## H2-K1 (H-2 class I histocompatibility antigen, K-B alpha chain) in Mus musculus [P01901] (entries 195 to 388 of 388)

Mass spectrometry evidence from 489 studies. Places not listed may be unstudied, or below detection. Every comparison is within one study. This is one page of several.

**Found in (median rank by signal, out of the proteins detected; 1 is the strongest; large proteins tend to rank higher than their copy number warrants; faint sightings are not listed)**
thalamus: #4800 of 8800 (1 study)
MH22a cells: #4000 of 6300 (1 study)
small cell lung cancer cells: #3900 of 5700 (1 study)
embryonic stem cells: #4000 of 5800 (2 studies, 3400 to 4600)
pancreatic cancer cells: #4800 of 7100 (1 study)

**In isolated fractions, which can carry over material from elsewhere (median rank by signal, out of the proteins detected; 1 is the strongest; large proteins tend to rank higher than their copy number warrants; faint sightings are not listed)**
induced regulatory T cells, cell surface: #19 of 2400 (1 study)
T-cell blasts, exosomes: #27 of 3100 (1 study)
T-cell blasts, T-cell immunological synaptosomes: #28 of 3300 (1 study)
splenic dendritic cells, plasma membrane: #26 of 1400 (1 study)
E0771 LM2 cells, plasma membrane: #75 of 3300 (1 study)
bone marrow, membranes: #130 of 8500 (1 study)
reprogrammed hepatocytes, culture medium: #66 of 1700 (1 study)
MC38 cells, culture medium: #88 of 1800 (1 study)
cytotoxic T cells, extracellular vesicles: #68 of 1100 (2 studies, 8 to 130)
bone marrow-derived dendritic cells, phagosomes: #120 of 2300 (1 study)
8661 pancreatic cancer cells, culture medium: #130 of 2600 (1 study)
spleen, integral membranes: #120 of 2200 (1 study)
brain endothelial cells, extracellular vesicles: #200 of 4900 (1 study)
K7M2 cells, extracellular vesicles: #79 of 700 (1 study)
keratinocytes, culture medium: #63 of 330 (1 study)
intestine, integral membranes: #160 of 1900 (1 study)
pancreatic cancer cells, culture medium: #190 of 2800 (1 study)
RAW264.7 cells, phagosomes: #190 of 2800 (1 study)
bone marrow-derived macrophages, phagosomes: #180 of 2100 (1 study)
9091 pancreatic cancer cells, culture medium: #260 of 2700 (1 study)
MH-S cells, extracellular vesicles: #330 of 4300 (1 study)
bone marrow-derived macrophages, extracellular vesicles: #150 of 830 (1 study)
HCA1 hepatocellular carcinoma cells, extracellular vesicles: #130 of 560 (1 study)
B16-F1R2 cells, extracellular vesicles: #210 of 1500 (1 study)
splenic dendritic cells, intracellular compartment: #210 of 1500 (1 study)
lung, integral membranes: #260 of 2200 (1 study)
RAW264.7 cells, exosomes: #160 of 790 (1 study)
Renca cells, extracellular vesicles: #180 of 840 (1 study)
cultured cancer cell lines, extracellular vesicles: #230 of 1400 (1 study)
GT1-7 cells, light organelle pellet: #370 of 3500 (1 study)
primary hepatocytes, insoluble fraction: #300 of 2200 (1 study)
COPI vesicles: #160 of 560 (1 study)
primary hepatocytes, culture medium: #380 of 2900 (1 study)
GT1-7 cells, mitochondria: #430 of 3400 (1 study)
RAW264.7 cells, extracellular vesicles: #250 of 930 (1 study)
lung, extracellular vesicles: #500 of 2600 (1 study)
gonadal white adipocytes, culture medium: #810 of 6900 (1 study)
liver, cytoplasm: #830 of 6600 (1 study)
J774 macrophages, light membranes: #630 of 3100 (1 study)
liver, extracellular matrix: #610 of 2800 (1 study)
heart, mitochondria: #540 of 2000 (1 study)
lung, nuclear extract: #1100 of 7400 (1 study)
bone marrow, cytoplasm: #1200 of 7300 (1 study)
liver, membranes: #840 of 3500 (1 study)
heart, membranes: #1000 of 3800 (2 studies, 640 to 1500)
brown adipose tissue, mitochondria: #1300 of 4300 (1 study)
liver, nuclear extract: #1600 of 6500 (1 study)

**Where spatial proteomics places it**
endoplasmic reticulum and golgi apparatus: E14TG2a cells

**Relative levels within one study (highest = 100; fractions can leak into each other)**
liver 100, kidney 32, brain 19
intestinal villus 100, intestinal crypt (Paneth cell-enriched) 55, intestinal smooth muscle 14
lung 100, spleen 46, thymus 7, kidney 3
cultured microglia 100, BV-2 cells 36, microglia 5
liver 100, kidney 36, brain 17
subcutaneous white adipose tissue 100, lung 72, gonadal adipose tissue 59, spleen 44, down to kidney 9
dorsal root ganglion 100, sciatic nerve 87, paw skin 40, dorsal spinal cord 15
fractions of 4T1 cells: motile vesicles 100, small extracellular vesicles 73, 2800 g pellet 57, blebbisomes 49, down to large extracellular vesicles 48

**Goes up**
3T3-L1 adipocytes differentiated in culture; Lactobacillus reuteri lysate vs untreated, day 8 of differentiation: 3.2x (n=4)
adipocyte-derived extracellular vesicles from epididymal white adipose tissue of male C57BL/6J mice, isolated by ultracentrifugation; obese vs lean mice, ultracentrifugation-isolated AdEVs: 1.9x (n=4)
adipocyte-derived extracellular vesicles from epididymal white adipose tissue of male C57BL/6J mice, isolated by size-exclusion chromatography; obese vs lean mice, SEC-isolated AdEVs: 1.6x (n=4)
aorta arch of adult male Ldlr-/- mice; high-fat diet vs normal chow diet: 1.7x (n=5)
primary B cells from mouse lymph nodes, activated in culture; LPS + IL-4 stimulation vs naive: 2.1x (n=3)
primary B cells from mouse lymph nodes; activated vs naive: 1.5x (n=3)
CD19+ B cells sorted from lymph nodes of adult C57BL/6 mice; LPS and IL-4 (24 h) vs naive: 2x (n=3)
B cells purified from lymph nodes of adult C57BL/6 mice; anti-CD40 (40 h) vs naive: 2.1x (n=3)
B cells purified from lymph nodes of adult C57BL/6 mice; anti-CD40 + IL-4 (40 h) vs naive: 2.8x (n=3)
B cells purified from lymph nodes of adult C57BL/6 mice; anti-IgM (40 h) vs naive: 1.7x (n=3)
B cells purified from lymph nodes of adult C57BL/6 mice; anti-IgM + anti-CD40 (40 h) vs naive: 2.4x (n=3); this study has 2 more such comparisons
serum of adult male DBA/2 mice; malaria-associated ARDS at 7 days post-infection vs uninfected control: 9.9x (n=4)
serum of adult male DBA/2 mice; malaria-associated ARDS at 9 days post-infection vs uninfected control: 9.1x (n=4)
TCA/acetone-precipitated serum of adult male DBA/2 mice; malaria-associated ARDS at 7 days post-infection vs uninfected control: 5.1x (n=4)
TCA/acetone-precipitated serum of adult male DBA/2 mice; malaria-associated ARDS at 9 days post-infection vs uninfected control: 8.3x (n=4)
bone marrow-derived macrophages from mice; LPS (24 h) vs untreated, wild type: 2.2x (n=3)
bone marrow-derived macrophages from mice; LPS (48 h) vs untreated, wild type: 2.5x (n=3)
bone marrow-derived macrophages differentiated in vitro with M-CSF from C57BL/6J mice; LPS (10 ng/ml, 24 h) vs untreated: 2.3x (n=4)
brain of C57BL/6J mice; 4 weeks vs 1 week of age: 2x (n=9)
bronchoalveolar lavage fluid of mice; LPS (48 h) vs unchallenged, wild type mice: 2.6x
bronchoalveolar lavage fluid of mice; LPS (48 h) vs unchallenged, mannose receptor knockout mice: 3.1x
brown adipose tissue of mice; Emc3 knockout vs floxed control: 1.8x (n=3)
C2C12 mouse myotubes; T-cadherin siRNA vs control siRNA: 1.5x (n=4)
distal colon of mice; treated vs untreated: 2.1x (n=8)
mouse embryonic fibroblasts and early iPSC colonies during reprogramming with Yamanaka factors; CYLD-deficient vs wild-type, day 3 of reprogramming: 3.4x (n=3)
mouse embryonic fibroblasts and early iPSC colonies during reprogramming with Yamanaka factors; CYLD-deficient vs wild-type, day 4 of reprogramming: 2.2x (n=3)
immortalized mouse embryonic fibroblasts; Clpp knockout vs control, both with non-targeting siRNA: 1.8x (n=3)
mouse embryonic stem cells (E14TG2a) differentiated towards epiblast-like cells; 48 h of epiblast-like cell induction vs untreated: 7.3x (n=4)
mouse embryonic stem cells (E14TG2a) differentiated towards epiblast-like cells; 72 h of epiblast-like cell induction vs untreated: 11x (n=4)
sorted Lin-Sca1+c-Kit+ hematopoietic stem and progenitor cells from E16.5 fetal liver of mice; Becn1 knockout vs wild type, E16.5: 11x (n=3)
forepaws of mice; RDEB vs wild type, 3-4 weeks old: 8x (n=3)
forepaws of mice; RDEB vs wild type, 10 weeks old: 17x (n=3)
mouse H2.35 liver epithelial cells; 0.3 µM remdesivir plus 6 µM ivermectin vs infected DMSO control: 2.9x (n=3)
mouse H2.35 liver epithelial cells; 10 µM remdesivir vs infected DMSO control: 2.4x (n=3)
mouse H2.35 liver epithelial cells; remdesivir plus ivermectin vs 0.3 µM remdesivir alone, both infected: 2.7x (n=3)
mouse H2.35 liver epithelial cells; remdesivir plus ivermectin vs 6 µM ivermectin alone, both infected: 1.9x (n=3)
immortalized adult-derived mouse microglial (IMG) cells; LPS (24 h) vs untreated, in wild type cells: 2x (n=3)
immortalized adult-derived mouse microglial (IMG) cells; LPS (24 h) vs untreated, in Kdm5b knockout cells: 1.5x (n=3)
intestinal epithelial cells isolated from the colon of mice; wild-type Citrobacter rodentium infection vs uninfected: 1.6x (n=2)
cultured mouse keratinocytes co-cultured with dermal fibroblasts; Foxn1 overexpression vs GFP control, both in normoxia: 1.8x
cultured mouse keratinocytes co-cultured with dermal fibroblasts; Foxn1 overexpression vs GFP control, both in hypoxia: 1.6x
kidney of C57BL/6J mice; 4 weeks vs 1 week of age: 3.3x (n=10)
kidney of adult male C57BL/6 mice; sepsis-associated acute kidney injury vs sepsis without kidney injury, both 24 h after LPS: 2.3x (n=6)
extracted fraction of kidneys from mice; Pkd1nl/nl vs wild type: 2.7x (n=4)
kidney of mice with hepatocyte-specific Uox deletion and control mice; liver-specific Uox knockout vs control: 1.8x (n=6)
leukemia stem cell-enriched GFP+Kit+ bone marrow cells from mice transplanted with LSK cells transduced with an oncogene; AML1-ETO-driven vs MLL-AF9-driven leukemia: 2.1x (n=4)
liver of mice fed a choline-deficient, L-amino acid-defined, high-fat diet; CGI-58 ASO vs control ASO, both on CDAHFD: 1.5x (n=6)
liver of mice; HPRT1 DsiRNA lipid nanoparticles vs no lipid nanoparticles, wild type: 1.9x (n=3)
liver of mice; HPRT1 DsiRNA lipid nanoparticles vs no lipid nanoparticles, LDLR knockout: 1.8x (n=3)
liver of adult male C57BL/6J mice; high-fat diet vs normal chow diet: 1.6x (n=2)
liver of C57BL/6J mice; 4 weeks vs 1 week of age: 1.8x (n=10)
liver of Ldlr-deficient mice; high-fat diet vs regular chow diet, 3 months: 1.9x (n=6)
lung of adult male C57BL/6 mice; LPS vs saline control: 1.8x (n=3)
lung of adult male C57BL/6 mice; LPS plus insulin vs saline control: 1.7x (n=3)
extracellular vesicles from mouse macrophage cultures; Ba-EVs (periodontitis model) vs control EVs: 2.2x (n=3)
macrophages differentiated in culture from mouse Hoxb8 progenitors with M-CSF; LPS (100 ng/ml, 24 h) vs untrained: 5.7x (n=4)
macrophages differentiated in culture from mouse Hoxb8 progenitors with M-CSF; poly(I:C) (10 µg/ml, 24 h) vs untrained: 7.6x (n=4)
cultured primary mouse mast cells; IL-4 vs untreated: 1.8x (n=4)
cultured primary mouse mast cells; IgE and IL-4 vs untreated: 1.8x (n=4)
cultured primary mouse mast cells; IL-4 and IL-33 vs untreated: 2.3x (n=4)
cultured primary mouse mast cells; IgE, IL-4 and IL-33 vs untreated: 1.9x (n=4)
mouse embryonic fibroblast (MEF) cells; osmotic stress (sucrose 450 mosm/L, 24 h) vs control medium, both mock transfected: 9.5x (n=5)
mouse embryonic fibroblast (MEF) cells; osmotic stress (sucrose 450 mosm/L, 24 h) vs control medium, both Bpgm knockdown: 5.1x (n=5)
allograft tumors of mouse melanoma cells grown in C57BL/6 mice; Ndufs4 knockout vs non-targeting control: 3.2x (n=4)
FACS-sorted microglia from brains of adult C57BL/6 mice; human P301L tau AAV vs control AAV, without prior alcohol: 2.6x (n=15)
MutuDC dendritic cell line from mouse; bafilomycin A1 vs mock: 3.8x (n=3)
neural retina of mice at postnatal day 18; rd10 (vehicle-treated) vs normal C57BL/6J: 4.6x (n=4)
pancreas of mice; cerulein-induced acute pancreatitis vs sham: 2.7x (n=6)
primary myoblasts isolated from mouse gastrocnemius muscle and expanded in culture; ERK inhibitor (24 h) vs DMSO: 3.3x (n=3)
proximal colon of mice; treated vs untreated: 1.6x (n=8)
serum-free conditioned medium of mouse RAW264.7 macrophage cells; DMXAA (4 h) vs DMSO: 3x (n=3)
phagosomes isolated from RAW264.7 mouse macrophages; IFN-γ activation vs resting: 4x (n=3)
RAW264.7-Dox-Cas9 mouse macrophage cells with Cas9 induced by doxycycline; LPS vs untreated, in ROSA control knockout cells: 1.9x (n=3)
sorted male germ cells from mouse testis; round spermatids vs late diplotene spermatocytes: 5.9x (n=3)
sciatic nerve of C57BL/6J mice; 14-week-old vs 4-week-old females: 1.6x (n=3)
sorted male germ cells from mouse testis; zygotene vs leptotene spermatocytes: 3.6x (n=3)
spleen of C57BL/6J mice; 4 weeks vs 1 week of age: 4x (n=10)
superior mesenteric artery of 14-week-old mice; smooth muscle-specific LRP1 knockout vs wild type: 1.6x (n=4)

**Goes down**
secreted proteins in concentrated culture supernatant of mouse 9091 pancreatic cancer cells; trametinib plus nintedanib (3 days) vs untreated: 12x (n=3)
secreted proteins in concentrated culture supernatant of mouse 9091 pancreatic cancer cells; trametinib plus nintedanib (7 days) vs untreated: 24x (n=3)
mouse embryonic stem cell-derived gastruloids; 96 h vs 0 h: 2.5x (n=3)
mouse embryonic stem cell-derived gastruloids; 120 h vs 0 h: 2.3x (n=3)
medium conditioned for 24 h by gonadal white adipose tissue adipocytes from high-fat-diet-fed mice; medium from Atg7 knockout adipocytes vs medium from wild type adipocytes, both on high-fat diet: 3.2x (n=4)
mouse H2.35 liver epithelial cells; MHV-A59 infection vs uninfected, both with DMSO vehicle: 2.6x (n=3)
neutrophils differentiated from mouse Hoxb8 cells for 4 days vs mouse Hoxb8 cell-derived progenitors, before differentiation; day 4 neutrophils vs day 0 progenitors, control cells: 3.6x (n=3)
immortalized adult-derived mouse microglial (IMG) cells; Kdm5b knockout pool vs wild type, both with LPS for 24 h: 1.6x (n=3)
mouse kidney medullary (KM) cells; ethanol vs untreated, in Bbs4 knockout cells: quantified only in Bbs4 KO untreated (n=3)
mouse oocytes and preimplantation embryos; late 1-cell embryo vs MII oocyte: quantified only in MII oocyte (n=3)
mitochondria isolated from liver of adult C3H/HeJ mice; DEN-induced tumor vs nontumor tissue of DEN-treated mice: 1.6x (n=9)
ultrapure mitochondria isolated from liver of adult male C57BL/6N mice on a chow diet; IMT vs vehicle, both on a chow diet: 1.6x (n=3)
mouse MBEC4 brain microvascular endothelial cells; low arginine vs normal arginine medium, both with DMSO: 1.6x (n=3)
mouse MBEC4 brain microvascular endothelial cells; low arginine vs normal arginine medium, both with GCN2iB: 1.6x (n=3)
purified monocytic myeloid-derived suppressor cells differentiated ex vivo from bone marrow of C57BL/6 mice vs ex vivo differentiated bone marrow-derived myeloid cells of C57BL/6 mice cultured in B16F0-MCSF conditioned medium; monocytic MDSC vs TAM: 28x (n=3)
FACS-sorted naive CD4 T cells from mouse lymph nodes; Cmtr1 conditional knockout vs control: 1.5x (n=3)
conditioned medium of cultured pancreatic cancer cells derived from KPCP mouse tumors; BB94 vs DMSO: 10x (n=3)
RAW264.7-Dox-Cas9 mouse macrophage cells with Cas9 induced by doxycycline; Psmb7 knockout vs ROSA control knockout, both stimulated with LPS: 1.8x (n=3)

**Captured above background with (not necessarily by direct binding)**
Strep-Tactin pull-downs from short-term expanded primary CD4+ T cells of mice; CD5-OST pull-down vs wild-type control pull-down, not stimulated: 3.6x (n=3)
Strep-Tactin pull-downs from short-term expanded primary CD4+ T cells of mice; CD5-OST pull-down vs wild-type control pull-down, anti-CD3 and anti-CD4 stimulation for 30 s: 6.7x (n=3)
Strep-Tactin pull-downs from short-term expanded primary CD4+ T cells of mice; CD5-OST pull-down vs wild-type control pull-down, anti-CD3 and anti-CD4 stimulation for 120 s: 7.9x (n=3)
Strep-Tactin pull-downs from short-term expanded primary CD4+ T cells of mice; CD5-OST pull-down vs wild-type control pull-down, anti-CD3 and anti-CD4 stimulation for 300 s: 3x (n=3)
Strep-Tactin pull-downs from primary CD4+ T cells of mice; CD2-OST pull-down vs untagged wild-type control, non-stimulated: 2.5x (n=3)
affinity pull-downs from cultured mouse cells; TUBA4A pull-down vs GFP alone: 2.9x (n=8)
streptavidin pull-downs of protease-protected autophagosome content from APEX2-LC3B-expressing mouse embryonic fibroblasts; with biotin-phenol vs without biotin-phenol, wild-type TBK1: quantified only in wild type (n=4, technical repeats)
TurboID streptavidin pull-downs from mouse embryonic fibroblast cells; TurboID pull-down vs general negative control: 2x (n=5)
anti-human alpha-1 antitrypsin immunoprecipitates from livers of male C57BL/6J mice; anti-Z-AAT immunoprecipitation in PiZ mice vs in wild-type mice: quantified only in AAT IP PiZ (n=4)

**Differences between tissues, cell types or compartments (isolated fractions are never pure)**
extracellular vesicles from mouse 4T1 breast cancer cells; MoVes vs small EVs: 1.5x higher (n=3)
extracellular vesicles from mouse 4T1 breast cancer cells; MoVes vs large EVs: 1.8x higher (n=3)
Mus musculus; isolated brain endothelial cells vs full brain tissue: 44x higher (n=4)
Mus musculus; dorsal spinal cord vs dorsal root ganglia: 6.6x lower (n=6)
laser-capture microdissected regions of mouse small intestine; crypt region (Paneth cell-enriched) vs villi: 1.9x lower (n=3)
Mus musculus; villi vs crypts, both pair-fed: 1.8x higher (n=7)
Mus musculus; kidney vs brain: 2.1x higher (n=2)
Mus musculus nuclear extract; kidney vs liver, ZT4: 2.3x lower (n=3)
Mus musculus nuclear extract; kidney vs liver, ZT7: 2.2x lower (n=3)
Mus musculus nuclear extract; kidney vs liver, ZT10: 5.4x lower (n=3)
Mus musculus; liver vs brain: 5.4x higher (n=2)
Mus musculus; liver vs brain: 6x higher (n=2)
Mus musculus; lung vs kidney: 28x higher (n=3)
Mus musculus nuclear extract; lung vs liver, ZT7: 2x higher (n=3)
Mus musculus; preCFU-E vs preMegE, both wild type: 1.8x lower (n=3)
Mus musculus; epithelial cell-enriched fraction vs whole jejunum tissue: 2x higher (n=9)
Mus musculus T-cell blasts; TIS vs parental cell lysate: 28x higher (n=3)
Mus musculus T-cell blasts; exosomes vs parental cell lysate: 35x higher (n=3)
Mus musculus T-cell blasts; TIS vs parental cell lysate: 39x higher (n=3)
Mus musculus T-cell blasts; exosomes vs parental cell lysate: 17x higher (n=3)
soleus muscle of mice, dissected into parts; tendon vs central muscle: 9.8x higher (n=4)
soleus muscle of mice, dissected into parts; tendon vs muscle-tendon junction: 3.7x higher (n=4)
Mus musculus; thymus vs spleen: 8.1x lower (n=3)

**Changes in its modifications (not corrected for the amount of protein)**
S326 phosphorylation (P14428): isolated pancreatic islets of mice; norepinephrine (30 min) vs untreated: 1.4x higher (n=3)
S351 phosphorylation (P01901): mouse 3T3-L1 adipocytes differentiated in culture; TNF vs untreated, both unstimulated: 2.6x higher (n=4)
S351 phosphorylation (P04223-2): mouse NMuMG mammary epithelial cells stably expressing the indicated construct; Fgfr2 lacking exon 18 fused to Bicc1 vs full-length Fgfr2 fused to Bicc1: 1.8x higher (n=3)
S354 phosphorylation (P01901): mouse 3T3-L1 adipocytes differentiated in culture; TNF vs untreated, both unstimulated: 2.6x higher (n=4)
S354 phosphorylation (P04223-2): mouse NMuMG mammary epithelial cells stably expressing the indicated construct; Fgfr2 lacking exon 18 vs full-length Fgfr2: quantified only in Fgfr2-FL (n=4)